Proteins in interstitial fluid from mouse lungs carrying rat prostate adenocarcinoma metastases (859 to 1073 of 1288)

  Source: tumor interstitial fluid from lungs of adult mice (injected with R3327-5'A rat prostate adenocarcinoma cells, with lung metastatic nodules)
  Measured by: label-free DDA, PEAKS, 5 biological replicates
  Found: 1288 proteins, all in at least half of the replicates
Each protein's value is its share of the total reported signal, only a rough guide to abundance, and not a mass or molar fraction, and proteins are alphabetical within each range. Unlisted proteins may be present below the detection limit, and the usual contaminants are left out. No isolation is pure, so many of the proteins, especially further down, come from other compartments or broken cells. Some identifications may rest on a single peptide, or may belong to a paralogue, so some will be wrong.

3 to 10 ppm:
Aacs (Acetoacetyl-CoA synthetase): annotated in: cytoplasm and cytosol; Abce1 (ATP-binding cassette sub-family E member 1): annotated in: cytoplasm and mitochondrion; Abi1 (Abl interactor 1): annotated in: cytoplasm and nucleus; Acaa2 (3-ketoacyl-CoA thiolase, mitochondrial): annotated in: mitochondrion; Acap2 (Arf-GAP with coiled-coil, ANK repeat and PH domain-containing protein 2): annotated in: endosome membrane and cell membrane; Aco2 (Aconitate hydratase, mitochondrial): annotated in: mitochondrion; Acss2 (Acetyl-coenzyme A synthetase, cytoplasmic): annotated in: cytoplasm and cytosol; Acyp2 (Acylphosphatase-2); Adh7 (All-trans-retinol dehydrogenase [NAD(+)] ADH7): annotated in: cytoplasm; Adrm1 (Proteasomal ubiquitin receptor ADRM1): annotated in: cytoplasm and nucleus; Adss1 (Adenylosuccinate synthetase isozyme 1): annotated in: cytoplasm and membrane; Amdhd2 (N-acetylglucosamine-6-phosphate deacetylase); Ankfy1 (Rabankyrin-5): annotated in: cytoplasm and endosome membrane; Anxa7 (Annexin A7); Aox1 (Aldehyde oxidase 1): annotated in: cytoplasm; Apex1 (DNA repair nuclease/redox regulator APEX1): annotated in: nucleus and nucleolus; Apip (Methylthioribulose-1-phosphate dehydratase): annotated in: cytoplasm; Apoc2 (Apolipoprotein C-II): annotated in: secreted; Arf4 (ADP-ribosylation factor 4): annotated in: Golgi and membrane; Arhgef1 (Rho guanine nucleotide exchange factor 1): annotated in: cytoplasm and membrane; Arl1 (ADP-ribosylation factor-like protein 1): annotated in: Golgi and membrane; Arpc5l (Actin-related protein 2/3 complex subunit 5-like protein): annotated in: cytoplasm and cytoskeleton; Arpin (Arpin): annotated in: cell projection and lamellipodium.
Ass1 (Argininosuccinate synthase): annotated in: cytoplasm and cytosol; Atp6v1c1 (V-type proton ATPase subunit C 1): annotated in: cytoplasmic vesicle and secretory vesicle; Bax (Apoptosis regulator BAX): annotated in: mitochondrion and cytoplasm; Bcam (Basal cell adhesion molecule): annotated in: cell membrane; Bin2 (Bridging integrator 2): annotated in: cytoplasm and cell projection; Cacybp (Calcyclin-binding protein): annotated in: nucleus and cytoplasm; Camk2d (Calcium/calmodulin-dependent protein kinase type II subunit delta): annotated in: cell membrane and sarcolemma; Cars1 (Cysteine--tRNA ligase, cytoplasmic): annotated in: cytoplasm; Casp6 (Caspase-6): annotated in: cytoplasm and nucleus; Casp8 (Caspase-8): annotated in: cytoplasm and nucleus; Cast (Calpastatin); Cert1 (Ceramide transfer protein): annotated in: cytoplasm and Golgi; Chmp4b (Charged multivesicular body protein 4b): annotated in: cytoplasm and cytosol; Ciapin1 (Anamorsin): annotated in: cytoplasm and nucleus; Clip1 (CAP-Gly domain-containing linker protein 1): annotated in: cytoplasm and cytoskeleton; Clns1a (Methylosome subunit pICln): annotated in: cytoplasm and cytosol; Coro7 (Coronin-7): annotated in: Golgi and cytoplasmic vesicle; Crlf3 (Cytokine receptor-like factor 3): annotated in: cytoplasm; Crp (C-reactive protein): annotated in: secreted; Csde1 (Cold shock domain-containing protein E1): annotated in: cytoplasm and stress granule; Csrp3 (Cysteine and glycine-rich protein 3): annotated in: nucleus and cytoplasm; Cul1 (Cullin-1); Cul3 (Cullin-3): annotated in: nucleus and Golgi.
Cyria (CYFIP-related Rac1 interactor A): annotated in: membrane; Dag1 (Dystroglycan 1): annotated in: secreted and extracellular space; Dapk2 (Death-associated protein kinase 2): annotated in: cytoplasm and cytoplasmic vesicle; Dctn4 (Dynactin subunit 4): annotated in: cytoplasm and cytoskeleton; Ddah1 (N(G),N(G)-dimethylarginine dimethylaminohydrolase 1); Ddx1 (ATP-dependent RNA helicase DDX1): annotated in: nucleus and cytoplasm; Ddx19a (ATP-dependent RNA helicase DDX19A): annotated in: cytoplasm and nucleus; Dhdh (Trans-1,2-dihydrobenzene-1,2-diol dehydrogenase); Dhrs11 (Dehydrogenase/reductase SDR family member 11): annotated in: secreted; Drg2 (Developmentally-regulated GTP-binding protein 2): annotated in: nucleus and cytoplasm; Dynlrb1 (Dynein light chain roadblock-type 1): annotated in: cytoplasm and cytoskeleton; Dynlt3 (Dynein light chain Tctex-type 3): annotated in: nucleus and cytoplasm; Echs1 (Enoyl-CoA hydratase, mitochondrial): annotated in: mitochondrion; Eif3a (Eukaryotic translation initiation factor 3 subunit A): annotated in: cytoplasm and cytoskeleton; Eif3f (Eukaryotic translation initiation factor 3 subunit F): annotated in: cytoplasm; Eif3i (Eukaryotic translation initiation factor 3 subunit I): annotated in: cytoplasm; Eif3l (Eukaryotic translation initiation factor 3 subunit L): annotated in: cytoplasm; Eif4a3 (Eukaryotic initiation factor 4A-III): annotated in: nucleus and cytoplasm; Eif4b (Eukaryotic translation initiation factor 4B); Eif4e (Eukaryotic translation initiation factor 4E): annotated in: cytoplasm and p-body; Eif5 (Eukaryotic translation initiation factor 5): annotated in: cytoplasm; Enoph1 (Enolase-phosphatase E1): annotated in: cytoplasm and nucleus; Etfb (Electron transfer flavoprotein subunit beta): annotated in: mitochondrion.
Farsb (Phenylalanine--tRNA ligase beta subunit): annotated in: cytoplasm; Fbln1 (Fibulin-1): annotated in: secreted and extracellular space; Fbp1 (Fructose-1,6-bisphosphatase 1); Fgf1 (Fibroblast growth factor 1): annotated in: secreted and cytoplasm; Fhod1 (FH1/FH2 domain-containing protein 1): annotated in: cytoplasm and cytosol; Fnta (Protein farnesyltransferase/geranylgeranyltransferase type-1 subunit alpha); Fuom (Fucose mutarotase); Galm (Galactose mutarotase): annotated in: cytoplasm; Gbe1 (1,4-alpha-glucan-branching enzyme); Gipc2 (PDZ domain-containing protein GIPC2): annotated in: cytoplasm; Gnai2 (Guanine nucleotide-binding protein G(i) subunit alpha-2): annotated in: cytoplasm and cytoskeleton; Gnpda1 (Glucosamine-6-phosphate deaminase 1): annotated in: cytoplasm; Gnpda2 (Glucosamine-6-phosphate deaminase 2): annotated in: cytoplasm; Gsdmd (Gasdermin-D): annotated in: cytoplasm and cytosol; Gsta2 (Glutathione S-transferase A2); H2bc3 (Histone H2B type 1-B): annotated in: nucleus and chromosome; H6pd (GDH/6PGL endoplasmic bifunctional protein): annotated in: endoplasmic reticulum; Hcls1 (Hematopoietic lineage cell-specific protein): annotated in: mitochondrion; Hdlbp (Vigilin): annotated in: cytoplasm and nucleus; Hebp1 (Heme-binding protein 1): annotated in: cytoplasm; Hk1 (Hexokinase-1): annotated in: mitochondrion and cytoplasm; Hnmt (Histamine N-methyltransferase): annotated in: cytoplasm; Hnrnpa1 (Heterogeneous nuclear ribonucleoprotein A1): annotated in: nucleus and cytoplasm.
Hnrnpa3 (Heterogeneous nuclear ribonucleoprotein A3): annotated in: nucleus; Hnrnpc (Heterogeneous nuclear ribonucleoproteins C1/C2): annotated in: nucleus; Hnrnpl (Heterogeneous nuclear ribonucleoprotein L): annotated in: nucleus and nucleoplasm; Hook3 (Protein Hook homolog 3): annotated in: cytoplasm and cytoskeleton; Hspa2 (Heat shock-related 70 kDa protein 2): annotated in: cytoplasm and cytoskeleton; Hspd1 (60 kDa heat shock protein, mitochondrial): annotated in: mitochondrion; Hspe1 (10 kDa heat shock protein, mitochondrial): annotated in: mitochondrion; Ipo7 (Importin-7): annotated in: cytoplasm and nucleus; Kctd12 (BTB/POZ domain-containing protein KCTD12): annotated in: presynaptic cell membrane and postsynaptic cell membrane; Krt8 (Keratin, type II cytoskeletal 8): annotated in: cytoplasm and nucleus; Lactb2 (Endoribonuclease LACTB2): annotated in: mitochondrion; Lcat (Phosphatidylcholine-sterol acyltransferase): annotated in: secreted; Lgalsl (Galectin-related protein); Lpp (Lipoma-preferred partner homolog): annotated in: nucleus and cytoplasm; Lrba (Lipopolysaccharide-responsive and beige-like anchor protein): annotated in: cell membrane and endoplasmic reticulum; Man2c1 (Alpha-mannosidase 2C1): annotated in: cytoplasm; Map2k2 (Dual specificity mitogen-activated protein kinase kinase 2): annotated in: cytoplasm and membrane; Map3k20 (Mitogen-activated protein kinase kinase kinase 20): annotated in: cytoplasm and nucleus; Mapre2 (Microtubule-associated protein RP/EB family member 2): annotated in: cytoplasm and cytoskeleton; Mbl1 (Mannose-binding protein A): annotated in: secreted; Mbl2 (Mannose-binding protein C): annotated in: secreted; Mdp1 (Magnesium-dependent phosphatase 1); Mob1b (MOB kinase activator 1B): annotated in: cytoplasm and nucleus.
Mri1 (Methylthioribose-1-phosphate isomerase): annotated in: cytoplasm and nucleus; Msra (Mitochondrial peptide methionine sulfoxide reductase): annotated in: mitochondrion and cytoplasm; Myo1c (Unconventional myosin-Ic): annotated in: cytoplasm and nucleus; Nae1 (NEDD8-activating enzyme E1 regulatory subunit): annotated in: cell membrane; Nebl (LIM zinc-binding domain-containing Nebulette): annotated in: cytoplasm; Nek9 (Serine/threonine-protein kinase Nek9): annotated in: cytoplasm and nucleus; Nif3l1 (NIF3-like protein 1): annotated in: cytoplasm and nucleus; Nisch (Nischarin): annotated in: cell membrane and cytoplasm; Npepl1 (Probable aminopeptidase NPEPL1); Npm1 (Nucleophosmin): annotated in: nucleus and nucleolus; Nqo1 (NAD(P)H dehydrogenase [quinone] 1): annotated in: cytoplasm and cytosol; Nrdc (Nardilysin): annotated in: mitochondrion and cell projection; Nt5c2 (Cytosolic purine 5'-nucleotidase): annotated in: cytoplasm and cytosol; Nudt2 (Bis(5'-nucleosyl)-tetraphosphatase [asymmetrical]); Osbp (Oxysterol-binding protein 1): annotated in: cytoplasm and cytosol; Parp3 (Protein mono-ADP-ribosyltransferase PARP3): annotated in: nucleus and chromosome; Pcbp2 (Poly(rC)-binding protein 2): annotated in: nucleus and cytoplasm; Pcyt1a (Choline-phosphate cytidylyltransferase A): annotated in: cytoplasm and cytosol; Pdcd10 (Programmed cell death protein 10): annotated in: cytoplasm and Golgi; Pdcd6ip (Programmed cell death 6-interacting protein): annotated in: cytoplasm and cytosol; Pde5a (cGMP-specific 3',5'-cyclic phosphodiesterase); Pfdn6 (Prefoldin subunit 6); Pir (Pirin): annotated in: nucleus and cytoplasm.
Plaa (Phospholipase A-2-activating protein): annotated in: nucleus and cytoplasm; Pls1 (Plastin-1): annotated in: cytoplasm and cell projection; Pltp (Phospholipid transfer protein): annotated in: secreted and nucleus; Plxdc2 (Plexin domain-containing protein 2): annotated in: membrane; Pmm2 (Phosphomannomutase 2): annotated in: cytoplasm; Por (NADPH--cytochrome P450 reductase): annotated in: endoplasmic reticulum; Ppib (Peptidyl-prolyl cis-trans isomerase B): annotated in: endoplasmic reticulum and melanosome; Ppm1a (Protein phosphatase 1A): annotated in: nucleus and cytoplasm; Ppm1b (Protein phosphatase 1B): annotated in: cytoplasm and cytosol; Ppp2ca (Serine/threonine-protein phosphatase 2A catalytic subunit alpha isoform): annotated in: cytoplasm and nucleus; Ppp2r5c (Serine/threonine-protein phosphatase 2A 56 kDa regulatory subunit gamma isoform): annotated in: nucleus and chromosome; Prkaca (cAMP-dependent protein kinase catalytic subunit alpha): annotated in: cytoplasm and cell membrane; Prkacb (cAMP-dependent protein kinase catalytic subunit beta): annotated in: cytoplasm and cell membrane; Ptbp1 (Polypyrimidine tract-binding protein 1): annotated in: nucleus; Pxn (Paxillin): annotated in: cytoplasm and cytoskeleton; Pycr3 (Pyrroline-5-carboxylate reductase 3): annotated in: cytoplasm; Rab10 (Ras-related protein Rab-10): annotated in: cytoplasmic vesicle membrane and Golgi; Rab18 (Ras-related protein Rab-18): annotated in: endoplasmic reticulum and Golgi; Rab21 (Ras-related protein Rab-21): annotated in: endoplasmic reticulum and Golgi; Rab5a (Ras-related protein Rab-5A): annotated in: cell membrane and early endosome membrane; Rap1b (Ras-related protein Rap-1b): annotated in: cell membrane and cytoplasm; Rbx1 (E3 ubiquitin-protein ligase RBX1): annotated in: cytoplasm and nucleus; Rnase4 (Ribonuclease 4): annotated in: secreted.
Rnf181 (E3 ubiquitin-protein ligase RNF181); Rock2 (Rho-associated protein kinase 2): annotated in: cytoplasm and cell membrane; Rpl19 (Large ribosomal subunit protein eL19): annotated in: cytoplasm; Rpl27 (Large ribosomal subunit protein eL27): annotated in: cytoplasm and cytosol; Rpl28 (Large ribosomal subunit protein eL28): annotated in: cytoplasm; Rpl37a (Large ribosomal subunit protein eL43): annotated in: cytoplasm; Rpl38 (Large ribosomal subunit protein eL38): annotated in: cytoplasm; Rpl8 (Large ribosomal subunit protein uL2): annotated in: cytoplasm; Rpl9 (Large ribosomal subunit protein uL6): annotated in: cytoplasm; Rps17 (Small ribosomal subunit protein eS17): annotated in: cytoplasm and nucleus; Rps28 (Small ribosomal subunit protein eS28): annotated in: cytoplasm and cytosol; Rps5 (Small ribosomal subunit protein uS7): annotated in: cytoplasm and nucleus; Ruvbl1 (RuvB-like 1): annotated in: nucleus and nucleoplasm; Ruvbl2 (RuvB-like 2): annotated in: nucleus and nucleoplasm; S100a1 (Protein S100-A1): annotated in: cytoplasm and sarcoplasmic reticulum; Sbds (Ribosome maturation protein SBDS): annotated in: cytoplasm and nucleus; Scrn2 (Secernin-2); Septin9 (Septin-9): annotated in: cytoplasm and cytoskeleton; Serpinb8 (Serpin B8): annotated in: cytoplasm; Sftpa1 (Pulmonary surfactant-associated protein A): annotated in: secreted and extracellular space; Sgta (Small glutamine-rich tetratricopeptide repeat-containing protein alpha): annotated in: cytoplasm and nucleus; Shmt1 (Serine hydroxymethyltransferase, cytosolic): annotated in: cytoplasm; Shtn1 (Shootin-1): annotated in: perikaryon and cell projection.
Slk (STE20-like serine/threonine-protein kinase): annotated in: cytoplasm; Sncg (Gamma-synuclein): annotated in: cytoplasm and perinuclear region; Snd1 (Staphylococcal nuclease domain-containing protein 1): annotated in: cytoplasm and nucleus; Snx12 (Sorting nexin-12): annotated in: membrane; Snx4 (Sorting nexin-4): annotated in: early endosome and early endosome membrane; Spag9 (C-Jun-amino-terminal kinase-interacting protein 4): annotated in: cytoplasm and perinuclear region; Sri (Sorcin): annotated in: cytoplasm and sarcoplasmic reticulum membrane; Srsf2 (Serine/arginine-rich splicing factor 2): annotated in: nucleus and nucleoplasm; St13 (Hsc70-interacting protein): annotated in: cytoplasm; Sub1 (Activated RNA polymerase II transcriptional coactivator p15): annotated in: nucleus; Tax1bp3 (Tax1-binding protein 3): annotated in: cytoplasm and nucleus; Tpm1 (Tropomyosin alpha-1 chain): annotated in: cytoplasm and cytoskeleton; Trip10 (Cdc42-interacting protein 4): annotated in: cytoplasm and cytoskeleton; Tsnax (Translin-associated protein X): annotated in: cytoplasm and perinuclear region; Tubb1 (Tubulin beta-1 chain): annotated in: cytoplasm and cytoskeleton; Uap1 (UDP-N-acetylhexosamine pyrophosphorylase): annotated in: cytoplasm and cytosol; Uba6 (Ubiquitin-like modifier-activating enzyme 6); Ube2d3 (Ubiquitin-conjugating enzyme E2 D3): annotated in: cell membrane and endosome membrane; Ube2i (SUMO-conjugating enzyme UBC9): annotated in: nucleus and cytoplasm; Ube2o ((E3-independent) E2 ubiquitin-conjugating enzyme UBE2O): annotated in: cytoplasm and nucleus; Urod (Uroporphyrinogen decarboxylase): annotated in: cytoplasm and cytosol; Uso1 (General vesicular transport factor p115): annotated in: cytoplasm and cytosol; Usp9x (Ubiquitin carboxyl-terminal hydrolase 9X): annotated in: cytoplasm and cytosol.
Vbp1 (Prefoldin subunit 3): annotated in: cytoplasm and nucleus; Vps25 (Vacuolar protein-sorting-associated protein 25): annotated in: cytoplasm and endosome membrane; Vta1 (Vacuolar protein sorting-associated protein VTA1 homolog): annotated in: cytoplasm and endosome membrane; Vwf (von Willebrand factor): annotated in: secreted and extracellular space; Wasl (Actin nucleation-promoting factor WASL): annotated in: cytoplasm and cytoskeleton; Xpo1 (Exportin-1): annotated in: cytoplasm and nucleus; Yars1 (Tyrosine--tRNA ligase, cytoplasmic): annotated in: cytoplasm and nucleus; Ybx1 (Y-box-binding protein 1): annotated in: cytoplasm and nucleus.